## Astrocyte proteome after controlled cortical impact versus sham surgery in 15-month-old male mice

Astrocytes were isolated by fluorescence-activated sorting (ACSA-2 positive) from the injured (ipsilateral) brain hemisphere of 15-month-old male C57BL/6 mice. The mice had received a controlled cortical impact, a standard model of traumatic brain injury, followed by intranasal PBS 48 hours later, or had undergone sham surgery with a scalp incision only. Tissue was collected 30 days after injury, when the acute response has largely passed and chronic glial changes remain.

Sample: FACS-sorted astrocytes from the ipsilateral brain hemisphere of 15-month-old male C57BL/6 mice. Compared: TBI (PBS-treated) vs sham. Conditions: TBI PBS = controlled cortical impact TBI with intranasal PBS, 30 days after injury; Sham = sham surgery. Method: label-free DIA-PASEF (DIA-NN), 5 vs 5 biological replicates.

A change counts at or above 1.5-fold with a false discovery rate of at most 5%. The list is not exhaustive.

Of 6158 proteins compared, 1 was higher and none lower in “TBI PBS” than in “Sham”.

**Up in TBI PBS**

| gene | accession | protein name | factor |
| --- | --- | --- | --- |
| Serpina3n | Q91WP6 | Serine protease inhibitor A3N | 3.1× |

Serpina3n rises about threefold. This serine protease inhibitor is a widely used marker of reactive astrocytes, and its rise fits lingering astrogliosis in middle-aged animals.